== Protein content of the post-mortem human olfactory bulb from neurologically normal adults [1-454 of 2729] ==

Whole olfactory bulbs were taken at autopsy from elderly adults with no histological signs of neurological disease and analysed by label-free proteomics. The olfactory bulb is the first relay station for smell in the forebrain. It receives olfactory receptor neuron axons from the nose and contains mitral, tufted and granule neurons, astrocytes and myelinated fibres of the olfactory tract.

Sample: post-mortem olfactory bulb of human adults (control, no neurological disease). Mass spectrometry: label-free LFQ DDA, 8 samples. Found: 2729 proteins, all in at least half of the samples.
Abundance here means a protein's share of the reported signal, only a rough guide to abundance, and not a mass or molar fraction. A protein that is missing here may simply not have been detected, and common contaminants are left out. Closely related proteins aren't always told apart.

Glial fibrillary acidic protein (GFAP): 12%; Tubulin alpha-1A chain (TUBA1A): 3.6%; Actin, cytoplasmic 2 (ACTG1): 3.6%; Tubulin beta-2B chain (TUBB2B): 2.9%; Spectrin alpha chain, non-erythrocytic 1 (SPTAN1): 1.8%; Hemoglobin subunit beta (HBB): 1.8%; Glyceraldehyde-3-phosphate dehydrogenase (GAPDH): 1.7%; Dihydropyrimidinase-related protein 2 (DPYSL2): 1.6%; Creatine kinase B-type (CKB): 1.5%; Vimentin (VIM): 1.3%; Albumin (ALB): 1.3%; Spectrin beta chain, non-erythrocytic 1 (SPTBN1): 1.2%; Fructose-bisphosphate aldolase A (ALDOA): 1.1%; Hemoglobin subunit alpha (HBA1): 1.1%; Pyruvate kinase PKM (PKM): 0.93%; Alpha-enolase (ENO1): 0.9%; 14-3-3 protein epsilon (YWHAE): 0.79%; Tubulin beta-4B chain (TUBB4B): 0.77%; Clathrin heavy chain 1 (CLTC): 0.71%; L-lactate dehydrogenase B chain (LDHB): 0.71%; Phosphatidylethanolamine-binding protein 1 (PEBP1): 0.69%; Heat shock cognate 71 kDa protein (HSPA8): 0.61%; 14-3-3 protein zeta/delta (YWHAZ): 0.59%; ATP synthase F(1) complex subunit beta, mitochondrial (ATP5F1B): 0.59%.
Plectin (PLEC): 0.59%; Triosephosphate isomerase (TPI1): 0.58%; Heat shock protein HSP 90-alpha (HSP90AA1): 0.56%; Peroxiredoxin-1 (PRDX1): 0.55%; Peroxiredoxin-6 (PRDX6): 0.53%; Tubulin beta-3 chain (TUBB3): 0.51%; ATP synthase F(1) complex subunit alpha, mitochondrial (ATP5F1A): 0.5%; Gamma-enolase (ENO2): 0.49%; Rab GDP dissociation inhibitor alpha (GDI1): 0.49%; Fructose-bisphosphate aldolase C (ALDOC): 0.48%; Glutamate dehydrogenase 1, mitochondrial (GLUD1/GLUD2): 0.45%; Tubulin alpha-1B chain (TUBA1B): 0.44%; Phosphoglycerate kinase 1 (PGK1): 0.42%; Ubiquitin carboxyl-terminal hydrolase isozyme L1 (UCHL1): 0.41%; Tubulin beta-4A chain (TUBB4A): 0.41%; Elongation factor 1-alpha 1 (EEF1A1/EEF1A1P5): 0.39%; Syntaxin-binding protein 1 (STXBP1): 0.38%; Guanine nucleotide-binding protein G(o) subunit alpha (GNAO1): 0.38%; Phosphoglycerate mutase 1 (PGAM1): 0.36%; Malate dehydrogenase, mitochondrial (MDH2): 0.36%; Annexin A5 (ANXA5): 0.32%; 60 kDa heat shock protein, mitochondrial (HSPD1): 0.32%; N(G),N(G)-dimethylarginine dimethylaminohydrolase 1 (DDAH1): 0.31%; Malate dehydrogenase, cytoplasmic (MDH1): 0.31%.
Guanine nucleotide-binding protein G(I)/G(S)/G(T) subunit beta-1 (GNB1): 0.3%; 2',3'-cyclic-nucleotide 3'-phosphodiesterase (CNP): 0.3%; L-lactate dehydrogenase A chain (LDHA): 0.29%; Aconitate hydratase, mitochondrial (ACO2): 0.29%; Annexin A6 (ANXA6): 0.29%; Cofilin-1 (CFL1): 0.28%; Superoxide dismutase [Cu-Zn] (SOD1): 0.28%; Peptidyl-prolyl cis-trans isomerase A (PPIA): 0.28%; Dihydropyrimidinase-related protein 1 (CRMP1): 0.26%; Myelin basic protein (MBP): 0.26%; Peroxiredoxin-2 (PRDX2): 0.26%; Transketolase (TKT): 0.26%; Heat shock 70 kDa protein 1B (HSPA1B/HSPA1A): 0.25%; Glycogen phosphorylase, brain form (PYGB): 0.24%; Isocitrate dehydrogenase [NADP], mitochondrial (IDH2): 0.23%; Gelsolin (GSN): 0.22%; Glutamine synthetase (GLUL): 0.22%; V-type proton ATPase catalytic subunit A (ATP6V1A): 0.22%; Glutathione S-transferase P (GSTP1): 0.21%; Hexokinase-1 (HK1): 0.21%; 14-3-3 protein beta/alpha (YWHAB): 0.2%; Vesicle-fusing ATPase (NSF): 0.2%; Septin-7 (SEPTIN7): 0.2%; Dihydropyrimidinase-related protein 3 (DPYSL3): 0.19%.
Aquaporin-4 (AQP4): 0.19%; Versican core protein (VCAN): 0.19%; Aspartate aminotransferase, cytoplasmic (GOT1): 0.19%; Tubulin beta chain (TUBB): 0.19%; Non-selective voltage-gated ion channel VDAC1 (VDAC1): 0.19%; D-3-phosphoglycerate dehydrogenase (PHGDH): 0.19%; Synapsin-1 (SYN1): 0.18%; Microtubule-associated protein 1B (MAP1B): 0.18%; Phosphoserine aminotransferase (PSAT1): 0.18%; Neurofilament medium polypeptide (NEFM): 0.18%; Aspartate aminotransferase, mitochondrial (GOT2): 0.18%; Methylmalonate-semialdehyde/malonate-semialdehyde dehydrogenase [acylating], mitochondrial (ALDH6A1): 0.17%; Guanine nucleotide-binding protein subunit beta-4 (GNB4): 0.17%; Carbonyl reductase [NADPH] 1 (CBR1): 0.17%; Mitogen-activated protein kinase 1 (MAPK1): 0.17%; Glucose-6-phosphate isomerase (GPI): 0.17%; 14-3-3 protein theta (YWHAQ): 0.17%; Microtubule-associated protein 2 (MAP2): 0.17%; Annexin A2 (ANXA2/ANXA2P2): 0.17%; Ubiquitin-like modifier-activating enzyme 1 (UBA1): 0.17%; Parkinson disease protein 7 (PARK7): 0.16%; Alpha-adducin (ADD1): 0.16%; Dynamin-1 (DNM1): 0.16%; V-type proton ATPase subunit B, brain isoform (ATP6V1B2): 0.16%.
Aldehyde dehydrogenase, mitochondrial (ALDH2): 0.16%; Copine-6 (CPNE6): 0.16%; Septin-2 (SEPTIN2): 0.16%; Cytosolic non-specific dipeptidase (CNDP2): 0.16%; Neural cell adhesion molecule 1 (NCAM1): 0.16%; Transitional endoplasmic reticulum ATPase (VCP): 0.16%; Ankyrin-2 (ANK2): 0.16%; AP-2 complex subunit beta (AP2B1): 0.16%; Alpha-actinin-4 (ACTN4): 0.15%; Myelin proteolipid protein (PLP1): 0.15%; Alpha-aminoadipic semialdehyde dehydrogenase (ALDH7A1): 0.15%; Serine/threonine-protein phosphatase 2A 65 kDa regulatory subunit A alpha isoform (PPP2R1A): 0.15%; 14-3-3 protein gamma (YWHAG): 0.15%; Heat shock protein HSP 90-beta (HSP90AB1): 0.14%; calcium/calmodulin-dependent protein kinase (CAMK2G): 0.14%; Alpha-internexin (INA): 0.14%; Heterogeneous nuclear ribonucleoproteins A2/B1 (HNRNPA2B1): 0.14%; Alpha-crystallin B chain (CRYAB): 0.14%; Neurofilament light polypeptide (NEFL): 0.13%; Myristoylated alanine-rich C-kinase substrate (MARCKS): 0.13%; Protein-arginine deiminase type-2 (PADI2): 0.13%; WD repeat-containing protein 1 (WDR1): 0.13%; Protein NDRG2 (NDRG2): 0.13%; Heterogeneous nuclear ribonucleoprotein K (HNRNPK): 0.13%.
Moesin (MSN): 0.13%; Puromycin-sensitive aminopeptidase (NPEPPS): 0.13%; Calretinin (CALB2): 0.13%; Contactin-1 (CNTN1): 0.13%; Neuronal membrane glycoprotein M6-a (GPM6A): 0.13%; Glutathione S-transferase Mu 3 (GSTM3): 0.13%; Neurochondrin (NCDN): 0.13%; Erythrocyte membrane protein band 4.1 like 3 (EPB41L3): 0.12%; Secernin-1 (SCRN1): 0.12%; Non-selective voltage-gated ion channel VDAC2 (VDAC2): 0.12%; Amine oxidase [flavin-containing] B (MAOB): 0.12%; Tubulin beta-8 chain (TUBB8/TUBB8B): 0.12%; Tubulin alpha-4A chain (TUBA4A): 0.12%; Adenylate kinase isoenzyme 1 (AK1): 0.11%; Dihydropyrimidinase-related protein 5 (DPYSL5): 0.11%; Phosphoglucomutase-1 (PGM1): 0.11%; ATP-dependent 6-phosphofructokinase, muscle type (PFKM): 0.11%; Brevican core protein (BCAN): 0.11%; Septin-11 (SEPTIN11): 0.11%; Ubiquitin-60S ribosomal protein L40 (UBB): 0.11%; Synapsin-2 (SYN2): 0.11%; 4-aminobutyrate aminotransferase, mitochondrial (ABAT): 0.1%; ADP/ATP translocase 3 (SLC25A6): 0.1%; Cytochrome b-c1 complex subunit 2, mitochondrial (UQCRC2): 0.1%.
Ferritin heavy chain (FTH1): 0.1%; Neuromodulin (GAP43): 0.1%; Calcium/calmodulin-dependent protein kinase type II subunit alpha (CAMK2A): 0.1%; Carbonic anhydrase 2 (CA2): 0.1%; Elongation factor Tu, mitochondrial (TUFM): 0.1%; 14-3-3 protein eta (YWHAH): 0.1%; Prelamin-A/C (LMNA): 0.1%; Galectin-1 (LGALS1): 0.099%; Peroxiredoxin-5, mitochondrial (PRDX5): 0.099%; Rab GDP dissociation inhibitor beta (GDI2): 0.098%; Aldehyde dehydrogenase 1A1 (ALDH1A1): 0.098%; Aldo-keto reductase family 1 member B1 (AKR1B1): 0.097%; 4-trimethylaminobutyraldehyde dehydrogenase (ALDH9A1): 0.097%; Calmodulin-3 (CALM3/CALM2/CALM1): 0.097%; Synaptotagmin-1 (SYT1): 0.095%; Cullin-associated NEDD8-dissociated protein 1 (CAND1): 0.094%; Cytochrome b-c1 complex subunit 1, mitochondrial (UQCRC1): 0.094%; Tubulin beta-6 chain (TUBB6): 0.091%; Dihydropteridine reductase (QDPR): 0.09%; Sodium/potassium-transporting ATPase subunit beta-1 (ATP1B1): 0.089%; S-adenosylhomocysteine hydrolase-like protein 1 (AHCYL1): 0.088%; Superoxide dismutase [Mn], mitochondrial (SOD2): 0.087%; Beta-soluble NSF attachment protein (NAPB): 0.086%; Lactoylglutathione lyase (GLO1): 0.085%.
Guanine deaminase (GDA): 0.085%; Calcium/calmodulin-dependent protein kinase type II subunit beta (CAMK2B): 0.085%; Protein disulfide-isomerase A3 (PDIA3): 0.083%; Protocadherin Fat 3 (FAT3): 0.083%; Fascin (FSCN1): 0.083%; Elongation factor 2 (EEF2): 0.083%; Heat shock protein beta-1 (HSPB1): 0.083%; Cysteine and glycine-rich protein 1 (CSRP1): 0.083%; Citrate synthase, mitochondrial (CS): 0.083%; Sodium/potassium-transporting ATPase subunit alpha-3 (ATP1A3): 0.082%; F-box only protein 2 (FBXO2): 0.082%; Succinate-semialdehyde dehydrogenase, mitochondrial (ALDH5A1): 0.082%; Glutathione S-transferase Mu 2 (GSTM2): 0.081%; Stress-70 protein, mitochondrial (HSPA9): 0.08%; Cathepsin D (CTSD): 0.08%; Tenascin-R (TNR): 0.079%; Astrocytic phosphoprotein PEA-15 (PEA15): 0.077%; Rho GDP-dissociation inhibitor 1 (ARHGDIA): 0.077%; Gamma-adducin (ADD3): 0.076%; Fatty acid-binding protein 5 (FABP5): 0.075%; Septin-8 (SEPTIN8): 0.075%; Creatine kinase U-type, mitochondrial (CKMT1A): 0.075%; Ketimine reductase mu-crystallin (CRYM): 0.074%; Endoplasmin (HSP90B1): 0.074%.
Epididymis luminal protein 189 (DKFZp686J1372): 0.074%; Myosin-9 (MYH9): 0.074%; Pyridoxal kinase (PDXK): 0.074%; Protein kinase C and casein kinase substrate in neurons protein 1 (PACSIN1): 0.073%; Endoplasmic reticulum chaperone BiP (HSPA5): 0.073%; Syntaxin-1B (STX1B): 0.072%; Ezrin (EZR): 0.072%; Talin-1 (TLN1): 0.072%; Nucleoside diphosphate kinase B (NME2): 0.071%; Methanethiol oxidase (SELENBP1): 0.07%; Protein-L-isoaspartate(D-aspartate) O-methyltransferase (PCMT1): 0.07%; Importin subunit beta-1 (KPNB1): 0.07%; ATP-dependent 6-phosphofructokinase, platelet type (PFKP): 0.07%; Adenylyl cyclase-associated protein 1 (CAP1): 0.07%; MICOS complex subunit MIC60 (IMMT): 0.069%; Tubulin polymerization-promoting protein (TPPP): 0.068%; Alanine--tRNA ligase, cytoplasmic (AARS1): 0.068%; Inorganic pyrophosphatase (PPA1): 0.067%; Collagen alpha-3(VI) chain (COL6A3): 0.066%; Activator of 90 kDa heat shock protein ATPase homolog 1 (AHSA1): 0.066%; Thioredoxin-dependent peroxide reductase, mitochondrial (PRDX3): 0.065%; NADH-ubiquinone oxidoreductase 75 kDa subunit, mitochondrial (NDUFS1): 0.065%; T-complex protein 1 subunit beta (CCT2): 0.065%; Cytosolic 10-formyltetrahydrofolate dehydrogenase (ALDH1L1): 0.065%.
Sorcin (SRI): 0.065%; AP-2 complex subunit alpha-1 (AP2A1): 0.065%; Cytoplasmic dynein 1 heavy chain 1 (DYNC1H1): 0.065%; Heterogeneous nuclear ribonucleoprotein A1 (HNRNPA1/HNRNPA1L3): 0.064%; Alcohol dehydrogenase class-3 (ADH5): 0.064%; Guanine nucleotide-binding protein G(i) subunit alpha-2 (GNAI2): 0.064%; Trifunctional enzyme subunit alpha, mitochondrial (HADHA): 0.064%; Clathrin coat assembly protein AP180 (SNAP91): 0.064%; Dynamin-1-like protein (DNM1L): 0.064%; Fatty acid synthase (FASN): 0.063%; Stress-induced-phosphoprotein 1 (STIP1): 0.063%; Heat shock 70 kDa protein 4 (HSPA4): 0.062%; 6-phosphogluconate dehydrogenase, decarboxylating (PGD): 0.062%; Calreticulin (CALR): 0.062%; Lamin-B2 (LMNB2): 0.061%; Microtubule-associated protein 1A (MAP1A): 0.06%; Alpha-1-antitrypsin (SERPINA1): 0.06%; Isocitrate dehydrogenase [NAD] subunit alpha, mitochondrial (IDH3A): 0.059%; Acetyl-CoA acetyltransferase, mitochondrial (ACAT1): 0.059%; Catenin beta-1 (CTNNB1): 0.059%; Tubulin polymerization-promoting protein family member 3 (TPPP3): 0.059%; Neurofascin (NFASC): 0.059%; Kelch repeat and BTB domain-containing protein 11 (KBTBD11): 0.058%; Alpha-synuclein (SNCA): 0.058%.
Heterogeneous nuclear ribonucleoprotein A3 (HNRNPA3): 0.058%; Band 4.1-like protein 1 (EPB41L1): 0.057%; Eukaryotic initiation factor 4A-II (EIF4A2): 0.057%; Ubiquitin carboxyl-terminal hydrolase 5 (USP5): 0.057%; Microtubule-associated protein tau (MAPT): 0.057%; Succinyl-CoA:3-ketoacid coenzyme A transferase 1, mitochondrial (OXCT1): 0.057%; Catenin alpha-2 (CTNNA2): 0.056%; Heterogeneous nuclear ribonucleoprotein U (HNRNPU): 0.056%; Histone H2B type 3-B (H2BC26/H2BC21/H2BC3/…): 0.055%; Dihydrolipoyl dehydrogenase, mitochondrial (DLD): 0.055%; Vacuolar protein sorting-associated protein 35 (VPS35): 0.055%; Rap1 GTPase-GDP dissociation stimulator 1 (RAP1GDS1): 0.055%; V-type proton ATPase subunit E 1 (ATP6V1E1): 0.054%; Ribonuclease inhibitor (RNH1): 0.053%; Aldo-keto reductase family 1 member A1 (AKR1A1): 0.053%; T-complex protein 1 subunit alpha (TCP1): 0.053%; S-formylglutathione hydrolase (ESD): 0.053%; T-complex protein 1 subunit gamma (CCT3): 0.052%; Thy-1 membrane glycoprotein (THY1): 0.052%; Cytosol aminopeptidase (LAP3): 0.051%; T-complex protein 1 subunit theta (CCT8): 0.051%; Enoyl-CoA hydratase, mitochondrial (ECHS1): 0.051%; Annexin A1 (ANXA1): 0.051%; Hsc70-interacting protein (ST13/ST13P5/ST13P4): 0.05%.
Alpha-centractin (ACTR1A): 0.05%; Guanine nucleotide-binding protein G(I)/G(S)/G(T) subunit beta-2 (GNB2): 0.05%; T-complex protein 1 subunit zeta (CCT6A): 0.05%; Aflatoxin B1 aldehyde reductase member 2 (AKR7A2): 0.049%; Adenosine 5'-monophosphoramidase HINT1 (HINT1): 0.049%; Glycogen phosphorylase, muscle form (PYGM): 0.049%; ATP synthase peripheral stalk subunit b, mitochondrial (ATP5PB): 0.049%; Heterogeneous nuclear ribonucleoproteins C1/C2 (HNRNPC): 0.049%; Neuronal-specific septin-3 (SEPTIN3): 0.049%; Amphiphysin (AMPH): 0.049%; Pyruvate dehydrogenase E1 component subunit beta, mitochondrial (PDHB): 0.049%; Profilin-1 (PFN1): 0.049%; CB1 cannabinoid receptor-interacting protein 1 (CNRIP1): 0.048%; Band 4.1-like protein 2 (EPB41L2): 0.048%; Elongation factor 1-gamma (EEF1G): 0.048%; Ferritin light chain (FTL): 0.048%; Receptor-type tyrosine-protein phosphatase zeta (PTPRZ1): 0.048%; Matrin-3 (MATR3): 0.048%; Neuronal cell adhesion molecule (NRCAM): 0.048%; Dynactin subunit 1 (DCTN1): 0.048%; Prohibitin 1 (PHB1): 0.048%; Immunoglobulin heavy constant gamma 1 (IGHG1): 0.048%; Dynactin subunit 2 (DCTN2): 0.047%; Brain acid soluble protein 1 (BASP1): 0.047%.
Amino acid transporter heavy chain SLC3A2 (SLC3A2): 0.047%; Protein phosphatase 3 catalytic subunit alpha (PPP3CA): 0.047%; Heat shock-related 70 kDa protein 2 (HSPA2): 0.047%; Septin-9 (SEPTIN9): 0.047%; Vinculin (VCL): 0.047%; T-complex protein 1 subunit delta (CCT4): 0.047%; Neutral alpha-glucosidase AB (GANAB): 0.046%; T-complex protein 1 subunit epsilon (CCT5): 0.046%; Delta-1-pyrroline-5-carboxylate dehydrogenase, mitochondrial (ALDH4A1): 0.046%; Serine/threonine-protein phosphatase PP1-beta catalytic subunit (PPP1CB): 0.046%; Pyruvate carboxylase, mitochondrial (PC): 0.046%; Actin-related protein 3 (ACTR3): 0.046%; X-ray repair cross-complementing protein 5 (XRCC5): 0.045%; Synaptosomal-associated protein 25 (SNAP25): 0.045%; Transaldolase (TALDO1): 0.045%; Protein kinase C alpha type (PRKCA): 0.045%; Heat shock 70 kDa protein 12A (HSPA12A): 0.045%; GTP-binding nuclear protein Ran (RAN): 0.045%; Adenosylhomocysteinase (AHCY): 0.045%; Ubiquitin-conjugating enzyme E2 N (UBE2N/UBE2NL): 0.045%; Succinate dehydrogenase [ubiquinone] flavoprotein subunit, mitochondrial (SDHA): 0.045%; Tropomodulin-2 (TMOD2): 0.044%; F-actin-capping protein subunit alpha-2 (CAPZA2): 0.044%; Prohibitin-2 (PHB2): 0.044%.
Poly(rC)-binding protein 1 (PCBP1): 0.044%; ATP synthase peripheral stalk subunit d, mitochondrial (ATP5PD): 0.044%; ATP synthase peripheral stalk subunit OSCP, mitochondrial (ATP5PO): 0.044%; Filamin-A (FLNA): 0.044%; V-type proton ATPase subunit H (ATP6V1H): 0.044%; Reticulon-4 (RTN4): 0.043%; NADH dehydrogenase [ubiquinone] flavoprotein 1, mitochondrial (NDUFV1): 0.043%; Electrogenic aspartate/glutamate antiporter SLC25A12, mitochondrial (SLC25A12): 0.043%; Serine/threonine-protein kinase DCLK1 (DCLK1): 0.043%; Cytochrome c (CYCS): 0.043%; Serotransferrin (TF): 0.043%; Tripeptidyl-peptidase 1 (TPP1): 0.042%; Non-selective voltage-gated ion channel VDAC3 (VDAC3): 0.042%; Ras-related protein Rab-6A (RAB6A): 0.042%; Immunoglobulin heavy constant gamma 3 (IGHG3): 0.042%; T-complex protein 1 subunit eta (CCT7): 0.042%; Carbonic anhydrase 1 (CA1): 0.042%; Ras-related protein Rab-3A (RAB3A): 0.042%; V-type proton ATPase subunit d 1 (ATP6V0D1): 0.042%; Succinate--CoA ligase [ADP-forming] subunit beta, mitochondrial (SUCLA2): 0.041%; 3-ketoacyl-CoA thiolase, mitochondrial (ACAA2): 0.041%; Platelet-activating factor acetylhydrolase IB subunit beta (PAFAH1B1): 0.041%; 3-hydroxyacyl-CoA dehydrogenase type-2 (HSD17B10): 0.041%; Ubiquitin thioesterase OTUB1 (OTUB1): 0.04%.
ATP-dependent 6-phosphofructokinase, liver type (PFKL): 0.04%; Transgelin-2 (TAGLN2): 0.04%; Septin-5 (SEPTIN5): 0.04%; Fatty acid-binding protein, brain (FABP7): 0.04%; Aspartate--tRNA ligase, cytoplasmic (DARS1): 0.04%; Glutathione S-transferase omega-1 (GSTO1): 0.039%; Fumarate hydratase, mitochondrial (FH): 0.039%; Sideroflexin-1 (SFXN1): 0.039%; AP-2 complex subunit alpha-2 (AP2A2): 0.039%; Dihydropyrimidinase-related protein 4 (DPYSL4): 0.039%; Beta-adducin (ADD2): 0.039%; Four and a half LIM domains protein 1 (FHL1): 0.038%; Serine/threonine-protein phosphatase 2A catalytic subunit alpha isoform (PPP2CA): 0.038%; Phospholysine phosphohistidine inorganic pyrophosphate phosphatase (LHPP): 0.038%; Fibrinogen beta chain (FGB): 0.038%; Tubulin beta-2A chain (TUBB2A): 0.038%; Transgelin-3 (TAGLN3): 0.038%; Bifunctional purine biosynthesis protein ATIC (ATIC): 0.037%; Heat shock protein 105 kDa (HSPH1): 0.037%; F-actin-capping protein subunit beta (CAPZB): 0.037%; Calcyphosin (CAPS): 0.037%; Dynamin-like GTPase OPA1, mitochondrial (OPA1): 0.037%; Cytochrome b-c1 complex subunit Rieske, mitochondrial (UQCRFS1/UQCRFS1P1): 0.037%; UTP--glucose-1-phosphate uridylyltransferase (UGP2): 0.037%.
Lambda-crystallin homolog (CRYL1): 0.036%; 2-oxoglutarate dehydrogenase complex component E1 (OGDH): 0.036%; Bifunctional phosphoribosylaminoimidazole carboxylase/phosphoribosylaminoimidazole succinocarboxamide synthetase (PAICS): 0.036%; Heterogeneous nuclear ribonucleoprotein D0 (HNRNPD): 0.036%; ATP synthase F(1) complex subunit gamma, mitochondrial (ATP5F1C): 0.036%; Ras-related protein Rab-7a (RAB7A): 0.036%; Importin-5 (IPO5): 0.036%; Collagen alpha-1(VI) chain (COL6A1): 0.036%; Cystatin-B (CSTB): 0.035%; Reticulon-1 (RTN1): 0.035%; Neuroblast differentiation-associated protein AHNAK (AHNAK): 0.035%; Hydroxyacyl-coenzyme A dehydrogenase, mitochondrial (HADH): 0.035%; Vesicle-associated membrane protein 2 (VAMP2): 0.035%; Spliceosome RNA helicase DDX39B (DDX39B): 0.035%; Macrophage migration inhibitory factor (MIF): 0.035%; Cytosolic acyl coenzyme A thioester hydrolase (ACOT7): 0.034%; Spectrin beta chain, non-erythrocytic 2 (SPTBN2): 0.034%; Trifunctional enzyme subunit beta, mitochondrial (HADHB): 0.034%; Synaptic vesicle membrane protein VAT-1 homolog (VAT1): 0.034%; 1-phosphatidylinositol 4,5-bisphosphate phosphodiesterase delta-1 (PLCD1): 0.034%; Glutaminase kidney isoform, mitochondrial (GLS): 0.033%; Excitatory amino acid transporter 1 (SLC1A3): 0.033%; Ras-related C3 botulinum toxin substrate 1 (RAC1/RAC3/RAC2): 0.033%; Acyl-CoA-binding protein (DBI): 0.033%.
X-ray repair cross-complementing protein 6 (XRCC6): 0.033%; Coactosin-like protein (COTL1): 0.033%; CD81 antigen (CD81): 0.032%; Endophilin-A1 (SH3GL2): 0.032%; 2-iminobutanoate/2-iminopropanoate deaminase (RIDA): 0.032%; Talin-2 (TLN2): 0.032%; Actin-related protein 2/3 complex subunit 2 (ARPC2): 0.032%; Glyoxylate reductase/hydroxypyruvate reductase (GRHPR): 0.032%; Protein NDRG4 (NDRG4): 0.032%; Dihydrolipoyllysine-residue acetyltransferase component of pyruvate dehydrogenase complex, mitochondrial (DLAT): 0.032%; Hypoxanthine-guanine phosphoribosyltransferase (HPRT1): 0.032%; calcium/calmodulin-dependent protein kinase (CAMK2D): 0.032%; S-phase kinase-associated protein 1 (SKP1): 0.032%; Glutamine amidotransferase-like class 1 domain-containing protein 3, mitochondrial (GATD3): 0.031%; Splicing factor, proline- and glutamine-rich (SFPQ): 0.031%; Myc box-dependent-interacting protein 1 (BIN1): 0.031%; ADP-ribosylation factor 5 (ARF5): 0.031%; Excitatory amino acid transporter 2 (SLC1A2): 0.031%; Ras-related protein Rab-10 (RAB10): 0.031%; Programmed cell death 6-interacting protein (PDCD6IP): 0.031%; ADP-ribosylation factor 1 (ARF1/ARF3): 0.031%; Calnexin (CANX): 0.031%; Drebrin (DBN1): 0.031%; Transforming protein RhoA (RHOA): 0.031%.
Small ribosomal subunit protein RACK1 (RACK1): 0.031%; Coronin-1A (CORO1A): 0.031%; Microtubule-associated protein RP/EB family member 2 (MAPRE2): 0.031%; Secretagogin (SCGN): 0.031%; Ribose-phosphate pyrophosphokinase 1 (PRPS1): 0.031%; Unconventional myosin-Va (MYO5A): 0.031%; Protein phosphatase 1 regulatory subunit 7 (PPP1R7): 0.03%; Alpha-1-syntrophin (SNTA1): 0.03%; Na(+)/H(+) exchange regulatory cofactor NHE-RF1 (NHERF1): 0.03%; Pyruvate dehydrogenase E1 component subunit alpha, somatic form, mitochondrial (PDHA1): 0.03%; NADH dehydrogenase [ubiquinone] iron-sulfur protein 3, mitochondrial (NDUFS3): 0.03%; Electron transfer flavoprotein subunit alpha, mitochondrial (ETFA): 0.03%; Tubulin alpha-1C chain (TUBA1C): 0.03%; Heterogeneous nuclear ribonucleoprotein H2 (HNRNPH2): 0.03%; Quinone oxidoreductase (CRYZ): 0.029%; Protein disulfide-isomerase (P4HB): 0.029%; Transcriptional activator protein Pur-alpha (PURA): 0.029%; Alpha-actinin-1 (ACTN1): 0.029%; Small ribosomal subunit protein uS2 (RPSA): 0.029%; Calpain-1 catalytic subunit (CAPN1): 0.029%; Glycerol-3-phosphate dehydrogenase, mitochondrial (GPD2): 0.029%; C-1-tetrahydrofolate synthase, cytoplasmic (MTHFD1): 0.029%; Flavin reductase (NADPH) (BLVRB): 0.029%; Tryptophan--tRNA ligase, cytoplasmic (WARS1): 0.029%.
Tyrosine-protein phosphatase non-receptor type substrate 1 (SIRPA/SIRPB1): 0.029%; Neurocan core protein (NCAN): 0.028%; Platelet-activating factor acetylhydrolase IB subunit alpha2 (PAFAH1B2): 0.028%; Fibrinogen gamma chain (FGG): 0.028%; Glyoxalase domain-containing protein 4 (GLOD4): 0.028%; Cytochrome c oxidase subunit 5A, mitochondrial (COX5A): 0.028%; Beta-arrestin-1 (ARRB1): 0.028%; Cytochrome c oxidase subunit 5B, mitochondrial (COX5B): 0.028%; Heterogeneous nuclear ribonucleoprotein L (HNRNPL): 0.028%; Transgelin (TAGLN): 0.028%; Hepatic and glial cell adhesion molecule (HEPACAM): 0.028%; Glutathione S-transferase LANCL1 (LANCL1): 0.028%; Calpain-2 catalytic subunit (CAPN2): 0.027%; Alpha-soluble NSF attachment protein (NAPA): 0.027%; Elongation factor 1-alpha 2 (EEF1A2): 0.027%; Poly(rC)-binding protein 2 (PCBP2): 0.027%; Fibrinogen alpha chain (FGA): 0.027%; Visinin-like protein 1 (VSNL1): 0.027%; 10 kDa heat shock protein, mitochondrial (HSPE1): 0.027%; Syntaxin-1A (STX1A): 0.027%; Microtubule-associated protein 6 (MAP6): 0.027%; 6-phosphogluconolactonase (PGLS): 0.027%.

Glial fibrillary acidic protein leads the list, consistent with the astrocyte-rich glial layers of the bulb in older adults. Tubulins, actin, spectrins and glycolytic enzymes follow, with neuronal markers such as gamma-enolase, UCHL1 and STXBP1, and myelin proteins such as CNP and MAG further down. Haemoglobin and albumin come from blood retained in the post-mortem tissue.